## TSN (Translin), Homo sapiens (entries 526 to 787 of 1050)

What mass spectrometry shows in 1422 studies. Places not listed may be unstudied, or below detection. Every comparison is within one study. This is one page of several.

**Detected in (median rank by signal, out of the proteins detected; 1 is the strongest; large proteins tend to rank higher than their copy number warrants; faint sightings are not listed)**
* substantia nigra — #1200 of 4800 (3 studies, 1100 to 2400)
* left atrial appendage — #840 of 2200 (1 study)
* THP-1 cells (Homo sapiens with Mycobacterium marinum) — #990 of 3100 (1 study)
* A549 cells (Homo sapiens with Influenza A virus) — #1500 of 7100 (4 studies, 960 to 2400)
* mammary epithelial and breast cancer cell lines — #1200 of 4300 (1 study)
* pancreatic islets — #1200 of 4700 (3 studies, 950 to 1400)
* mature monocyte-derived dendritic cells (Homo sapiens with human herpesvirus 2) — #1100 of 3800 (1 study)
* OMM2.5 cells — #1000 of 3400 (1 study)
* TEX cells — #1500 of 6800 (1 study)
* lung — #1200 of 4000 (8 studies, middle half 1100 to 1300)
* PeTa cells — #1100 of 3700 (1 study)
* drain fluid — #700 of 1500 (1 study)
* cardiac organoids — #1300 of 5200 (2 studies, 1200 to 1500)
* Huh7 cells (Homo sapiens with SARS coronavirus) — #1500 of 6500 (1 study)
* trigeminal ganglion — #870 of 2300 (1 study)
* astrocytes (Homo sapiens with Severe acute respiratory syndrome coronavirus 2) — #1400 of 5600 (1 study)
* LNCaP cells — #1300 of 5000 (8 studies, middle half 900 to 1600)
* thyroid gland — #1200 of 4100 (2 studies, 920 to 1400)
* MOLT-16 cells — #1100 of 3400 (1 study)
* nasal mucosa — #1200 of 4000 (1 study)
* HK-2 cells — #1200 of 4600 (2 studies, 700 to 1800)
* SUM159PT cells — #1400 of 5600 (5 studies, 880 to 2300)
* temporal cortex — #1300 of 4800 (2 studies, 1200 to 1400)
* brain — #1200 of 4500 (4 studies, 770 to 1800)
* WPMY-1 cells — #1000 of 3100 (1 study)
* kidney tubulointerstitium — #1500 of 6800 (1 study)
* 22Rv1 cells — #1300 of 5200 (7 studies, 850 to 2000)
* coronary artery smooth muscle cells — #1100 of 3600 (2 studies, 1000 to 1200)
* KYSE-270 cells — #1700 of 8300 (1 study)
* CFPAC-1 cells — #870 of 2200 (2 studies, 750 to 990)
* EBC-1 cells — #1600 of 7100 (1 study)
* iPSC-derived microglia — #1500 of 6500 (3 studies, 1400 to 2300)
* 2102Ep cells — #1100 of 3200 (1 study)
* KM12 cells — #1400 of 5500 (2 studies, 1200 to 1600)
* HPAC cells — #920 of 2400 (3 studies, 760 to 1100)
* A549 cells (Homo sapiens with Human adenovirus C serotype 5) — #1400 of 5600 (1 study)
* NP/inner annulus fibrosus — #590 of 990 (1 study)
* soleus muscle — #1300 of 4700 (2 studies, 1000 to 1500)
* valve interstitial cells — #1600 of 7600 (1 study)
* HFE cells — #770 of 1700 (1 study)
* cervical squamous cell carcinoma cells — #1500 of 6300 (1 study)
* NCI-H292 cells — #850 of 2000 (1 study)
* cerebellum — #1200 of 3700 (5 studies, 770 to 1600)
* SW1710 cells — #960 of 2500 (1 study)
* liver endothelial cells — #1700 of 8400 (1 study)
* colon submucosa/wall — #1000 of 3000 (1 study)
* amnion — #880 of 2100 (1 study)
* gingival fibroblasts (Homo sapiens with Human alphaherpesvirus 1) — #1400 of 5200 (1 study)
* iPSC-derived neuronal cells — #1700 of 7600 (1 study)
* KMS-34 cells — #1300 of 4700 (1 study)
* bladder cancer cell lines — #1300 of 4900 (1 study)
* high-grade glioma — #1100 of 3500 (2 studies)
* colorectal adenoma — #1400 of 5200 (2 studies, 910 to 1900)
* iPSC-derived neural cells — #1700 of 8300 (1 study)
* SK-N-SH cells (Homo sapiens with West Nile virus) — #1100 of 3200 (1 study)
* H1975 cells — #1100 of 3000 (1 study)
* transplanted colon organoids — #1300 of 4700 (1 study)
* coronary artery endothelial cells — #1200 of 3900 (4 studies, 570 to 3100)
* cytotrophoblast progenitor cells — #1000 of 2900 (1 study)
* endothelial colony forming cells — #1800 of 8300 (1 study)
* jejunal enterocytes — #1500 of 6200 (1 study)
* iPS cells — #1100 of 3400 (5 studies, 680 to 1500)
* RPTEC/TERT1 cells — #1100 of 3300 (2 studies, 920 to 1400)
* UPMM2 cells — #1100 of 3000 (1 study)
* T47D cells — #1300 of 4300 (8 studies, middle half 980 to 1700)
* subcutaneous adipose tissue — #1100 of 3100 (4 studies, 510 to 1800)
* colon goblet cells — #1600 of 6800 (1 study)
* prostate cancer cells — #1800 of 8400 (2 studies, 1300 to 2300)
* cortical neurons — #920 of 2200 (1 study)
* skeletal muscle — #1000 of 2700 (11 studies, middle half 880 to 1200)
* C1R cells — #950 of 2200 (1 study)
* THP-1 cells (Homo sapiens with Semliki Forest virus) — #1400 of 4900 (1 study)
* SK-N-SH cells (Homo sapiens with Japanese encephalitis virus) — #1100 of 3200 (1 study)
* A549 cells (Homo sapiens with Simian adenovirus Y25 with Severe acute respiratory syndrome coronavirus 2) — #1600 of 6400 (1 study)
* MFM223 and MDA-MB-231 cells — #1700 of 6900 (1 study)
* glioblastoma stem cells — #1200 of 3400 (1 study)
* Huh7 cells (Homo sapiens with MERS coronavirus) — #1700 of 6900 (1 study)
* meninges — #1100 of 2800 (2 studies, 930 to 1200)
* amniotic fluid cells — #1000 of 2700 (1 study)
* thyroid — #920 of 2100 (2 studies, 540 to 1300)
* leukocytes — #600 of 880 (1 study)
* PANC-1 and stellate cell co-culture — #950 of 2200 (1 study)
* LNCaP-abl cells — #880 of 1900 (1 study)
* thoracic aorta — #1700 of 6800 (1 study)
* intestine — #940 of 2200 (1 study)
* left ventricle myocardium — #1100 of 2700 (2 studies, 830 to 1300)
* bone marrow mesenchymal stromal cells — #1400 of 4800 (2 studies, 1100 to 1700)
* intestinal organoid monolayers (Homo sapiens with microbial community) — #1600 of 6300 (1 study)
* brain endothelial cells — #1900 of 8500 (1 study)
* dermal microvascular endothelial cells — #1700 of 6700 (2 studies, 920 to 2400)
* skin dermal-epidermal junction — #620 of 920 (1 study)
* foreskin fibroblasts — #1100 of 3000 (3 studies, 490 to 1400)
* ovary — #1200 of 3600 (2 studies, 950 to 1500)
* Capan-2 cells — #1000 of 2400 (3 studies, 800 to 1200)
* MCF10A cells — #1400 of 4500 (10 studies, middle half 920 to 1600)
* 3D intestinal model — #670 of 1100 (1 study)
* triple-negative breast cancer cells — #980 of 2300 (1 study)
* blood outgrowth endothelial cells — #1900 of 8300 (1 study)
* lung microvascular endothelial cells — #1400 of 4600 (1 study)
* BT-549 cells — #1600 of 5900 (4 studies, 890 to 3300)
* cerebral cortex — #1500 of 5500 (5 studies, 1100 to 3000)
* SUIT-2 cells — #1000 of 2300 (2 studies, 890 to 1100)
* 3D intestinal model (Homo sapiens with Entamoeba histolytica) — #730 of 1200 (1 study)
* HepaRG cells — #980 of 2200 (2 studies, 920 to 1000)
* prostate tumor orthograft (Homo sapiens with Mus musculus) — #1100 of 3000 (1 study)
* OCI-Ly1 cells — #1900 of 7900 (1 study)
* QH cells — #1200 of 3500 (1 study)
* tonsil — #1300 of 3600 (2 studies, 1100 to 1400)
* DKFZ-BT40 cells — #1600 of 5600 (1 study)
* keratinocytes — #1300 of 4100 (6 studies, 630 to 1900)
* acute myeloid leukemia cells — #1400 of 4300 (1 study)
* astrocytes (Homo sapiens with Human immunodeficiency virus 1 with Severe acute respiratory syndrome coronavirus 2) — #1600 of 5600 (1 study)
* OPM-2 cells — #1900 of 8100 (1 study)
* HCA2 fibroblasts — #940 of 2000 (1 study)
* SK-N-SH cells — #1200 of 3300 (1 study)
* sweat — #650 of 940 (1 study)
* prostate tumor xenograft — #830 of 1500 (1 study)
* bone marrow plasma cells — #1500 of 4900 (2 studies)
* cortical plate — #1100 of 2600 (1 study)
* liver — #1500 of 4800 (18 studies, middle half 1200 to 2000)
* cultured breast cell line — #1800 of 6900 (1 study)
* SaOS-2 cells — #1600 of 5400 (2 studies, 1000 to 2200)
* inner annulus fibrosus — #670 of 970 (1 study)
* HCCLM3 cells — #1700 of 5800 (1 study)
* ventricular zone — #1100 of 2600 (1 study)
* MelJuSo cells — #1500 of 5000 (2 studies, 1300 to 1800)
* OCI-AML2 cells — #1600 of 5200 (2 studies, 960 to 2200)
* HSMM-C3 cells — #1400 of 4100 (1 study)
* EGI-1 cells — #1700 of 5800 (1 study)
* hippocampal graft (Homo sapiens with Mus musculus) — #1900 of 7600 (1 study)
* NBL-S cells — #1400 of 3900 (1 study)
* monocyte-derived macrophages — #1400 of 3900 (10 studies, middle half 990 to 1500)
* hippocampus — #1400 of 4100 (4 studies, 620 to 1800)
* ovarian carcinoma — #1500 of 4400 (1 study)
* NALM-6 cells — #2000 of 8100 (1 study)
* CuFi-5 cells — #1300 of 3700 (1 study)
* bile — #990 of 2000 (2 studies, 950 to 1000)
* intrahepatic cholangiocarcinoma cell lines — #1100 of 2700 (1 study)
* BE(2)-C cells — #1600 of 5400 (2 studies, 1100 to 2100)
* 1BR3-hTERT cells — #1900 of 7400 (1 study)
* MRC-5 cells — #1500 of 4700 (2 studies, 1300 to 1700)
* pancreatic stroma — #990 of 2000 (1 study)
* menstrual blood-derived mesenchymal stem cells — #790 of 1300 (1 study)
* trophectoderm stem cells — #1200 of 3000 (1 study)
* glomerulus — #1200 of 2700 (2 studies, 960 to 1400)
* carotid atherosclerotic plaque — #1200 of 3000 (2 studies, 600 to 1900)
* MRC-5 cells (Homo sapiens with Simian adenovirus Y25 with Severe acute respiratory syndrome coronavirus 2) — #1700 of 5900 (1 study)
* MKN cells — #1100 of 2200 (1 study)
* Hs 766T cells — #1100 of 2400 (2 studies)
* monocyte-derived dendritic cells — #1000 of 2100 (1 study)
* H1944 cells — #1200 of 2700 (1 study)
* hepatocytes — #1400 of 3800 (6 studies, 1100 to 1900)
* prefrontal cortex — #920 of 1600 (3 studies, 660 to 2300)
* lung endothelial cells — #2100 of 8500 (1 study)
* NCI-H660 cells — #2200 of 9500 (1 study)
* UPMM3 cells — #1300 of 3200 (1 study)
* MUTZ-3 cells — #1500 of 4200 (1 study)
* right atrial appendage — #1400 of 3900 (1 study)
* bronchial epithelial cells — #1600 of 4600 (2 studies, 770 to 2300)
* UMRC-2 cells — #1100 of 2400 (1 study)
* MCF7-TR cells — #1300 of 3100 (1 study)
* SU.86.86 cells — #2100 of 7900 (1 study)
* lymphoblastoid cells — #1400 of 3600 (2 studies, 1200 to 1600)
* HaCaT cells (Homo sapiens with Human alphaherpesvirus 1) — #1800 of 5800 (1 study)
* skin-derived mast cells — #1500 of 4100 (1 study)
* AGS cells — #1700 of 5300 (3 studies, 980 to 1900)
* kidney endothelial cells — #2200 of 8500 (1 study)
* naive pluripotent stem cells — #1600 of 4300 (1 study)
* thrombus — #1100 of 2300 (1 study)
* retinal pigment epithelium — #2000 of 7100 (1 study)
* skeletal muscle fibers — #1100 of 2200 (5 studies, 880 to 1300)
* pancreatic ductal adenocarcinoma cells — #900 of 1400 (1 study)
* carotid artery — #1100 of 2200 (1 study)
* cancer-associated fibroblasts — #2000 of 6700 (2 studies, 1200 to 2700)
* craniopharyngioma — #1400 of 3600 (1 study)
* astrocytes — #1500 of 4000 (3 studies, 930 to 1700)
* left atrium — #1800 of 5300 (1 study)
* HBEC3-KT cells — #1700 of 4600 (1 study)
* LN-18 cells — #1200 of 2300 (1 study)
* RMG-1 cells — #1200 of 2500 (1 study)
* OCI cells — #1300 of 2900 (1 study)
* HMC3 cells — #2200 of 8100 (2 studies, 1100 to 3300)
* BEAS-2B cells — #1200 of 2500 (3 studies, 500 to 1500)
* right ventricle myocardium — #1300 of 2600 (1 study)
* Huh-7 Lunet cells — #1300 of 2700 (1 study)
* iPSC-derived cardioids — #1700 of 4600 (1 study)
* diffuse intrinsic pontine glioma cells — #1500 of 3800 (1 study)
* left ventricle — #1800 of 5000 (5 studies, 1100 to 3000)
* bone marrow stromal cells — #1300 of 2800 (2 studies, 620 to 2000)
* Burkitt lymphoma tumor — #1800 of 4900 (1 study)
* ascending colon — #1200 of 2300 (1 study)
* GSC456 glioblastoma stem cells — #2100 of 7000 (1 study)
* heart left ventricle — #1900 of 5500 (3 studies, 1300 to 2400)
* LP-1 cells — #2300 of 8100 (1 study)
* adipose-derived stem cells — #1400 of 3100 (1 study)
* HK-2 cells (Homo sapiens with Severe acute respiratory syndrome coronavirus 2) — #1700 of 4300 (1 study)
* pleura — #1900 of 5500 (1 study)
* skeletal muscle myotubes — #1500 of 3400 (2 studies)
* premotor cortex — #1600 of 3700 (1 study)
* gastric tumor tissue — #1000 of 1500 (1 study)
* heart — #1400 of 2800 (5 studies, 1000 to 2100)
* Tig120 fibroblasts — #1600 of 3500 (1 study)
* H292 cells — #1100 of 1700 (1 study)
* breast cell lines — #1300 of 2300 (1 study)
* prostate cancer organoids — #2300 of 7100 (1 study)
* Huh7 cells (Homo sapiens with Severe acute respiratory syndrome coronavirus 2) — #2100 of 5900 (2 studies, 2000 to 2100)
* LM2 cells — #2300 of 7400 (1 study)
* prostate — #1400 of 2500 (3 studies, 860 to 1400)
* SK-BR-3 cells — #2000 of 5600 (3 studies, 610 to 2500)
* granulosa cells — #1800 of 4600 (3 studies, 1300 to 1900)
* mammary xenograft tumor (Homo sapiens with Mus musculus) — #2500 of 8100 (1 study)
* right atrium — #2000 of 5200 (2 studies, 1700 to 2200)
* RT-112 cells — #1400 of 2600 (1 study)
* pancreatic tumor stroma — #1200 of 1900 (1 study)
* placenta — #1300 of 2100 (2 studies, 1100 to 1400)
* lung alveoli — #1100 of 1700 (1 study)
* lymph node — #1200 of 2000 (1 study)
* urothelial tumor cells — #1700 of 3700 (1 study)
* BeWo b30 cells — #1800 of 4000 (1 study)
* ovarian clear cell carcinoma cells — #2200 of 6100 (1 study)
* DKFZ-BT66 cells — #2100 of 5700 (1 study)
* MDA-MB-231-LM2 cells — #2100 of 5600 (1 study)
* CD8+ CAR-T cells — #2200 of 6400 (1 study)
* proximal tubular epithelial cells — #2200 of 6400 (1 study)
* CHLA-266 cells — #1500 of 2700 (1 study)
* aortic smooth muscle cells — #2000 of 5300 (1 study)
* cancer cell lines — #2400 of 6900 (2 studies, 1800 to 3000)
* BT12 cells — #1400 of 2400 (1 study)
* sonicate fluid — #1500 of 2700 (1 study)
* induced regulatory T cells — #1700 of 3500 (1 study)
* parietal cortex — #1700 of 3700 (1 study)
* iPSC-derived macrophages — #1900 of 4500 (4 studies, 1200 to 2900)
* temporal lobe — #1800 of 3800 (1 study)
* OMM2.3 cells — #1600 of 3300 (1 study)
* HFF-1 cells (Homo sapiens with Human betaherpesvirus 5) — #2100 of 5100 (1 study)
* HCT-15 cells — #2200 of 5900 (2 studies, 810 to 3700)
* VM-Cub-1 cells — #1400 of 2400 (1 study)
* nasal epithelium ALI culture — #1900 of 4300 (1 study)
* nasal epithelium ALI culture (Homo sapiens with Severe acute respiratory syndrome coronavirus 2) — #1900 of 4300 (1 study)
* hepatocyte spheroids — #1700 of 3200 (3 studies, 1700 to 2000)
* air-liquid interface bronchial epithelial cultures (Homo sapiens with Rhinovirus C) — #1300 of 1900 (1 study)
* HFFF-TERT fibroblasts (Homo sapiens with Human betaherpesvirus 5) — #2500 of 7000 (2 studies, 2300 to 2700)
* middle temporal gyrus — #1700 of 3200 (1 study)
* RH36 cells — #2000 of 4300 (1 study)
* bile duct — #2100 of 4600 (1 study)
* HFFF-TERT fibroblasts (Homo sapiens with human cytomegalovirus) — #2300 of 5800 (1 study)
* uterine fluid — #1500 of 2400 (1 study)
* 92-1 cells — #1600 of 2900 (1 study)
* KBM-7 cells — #2600 of 7500 (1 study)
* trophoblast stem cells — #2200 of 5200 (2 studies, 2100 to 2300)
* glioblastoma primary cells — #1700 of 3200 (1 study)
* WI-38 cells — #1500 of 2500 (1 study)
* alveolar type 2 epithelial cells — #1600 of 2600 (1 study)
* temporal artery — #2000 of 4200 (1 study)
* low-grade serous ovarian carcinoma cell lines — #2300 of 5500 (1 study)
* SK-N-SH cells (Homo sapiens with Severe acute respiratory syndrome coronavirus 2) — #2100 of 4600 (1 study)
* anus — #1600 of 2600 (1 study)
* iPSC-derived astrocytes — #2600 of 6800 (4 studies, 2200 to 3300)
* JJN-3 cells — #2900 of 8400 (1 study)
* metastatic tumor — #1400 of 2100 (1 study)
* AC16 cells (Homo sapiens with Severe acute respiratory syndrome coronavirus 2) — #2100 of 4400 (1 study)
* induced hepatocytes — #2500 of 5900 (1 study)